POGLUT1, Protein O-glucosyltransferase 1 in Sus scrofa [F1SPB0]

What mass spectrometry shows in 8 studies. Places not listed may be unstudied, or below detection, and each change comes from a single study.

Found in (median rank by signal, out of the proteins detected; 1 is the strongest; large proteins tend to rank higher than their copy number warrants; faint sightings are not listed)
pituitary gland | #1000 of 6400 (1 study)
anterior pituitary cells | #2200 of 6400 (1 study)
longissimus dorsi muscle | #2800 of 5100 (1 study)
pancreatic ductal organoids | #3500 of 8300 (1 study)
lung | #3100 of 6100 (1 study)
endometrium | #2900 of 5100 (1 study)
pancreas | #3800 of 6500 (2 studies, 3600 to 4000)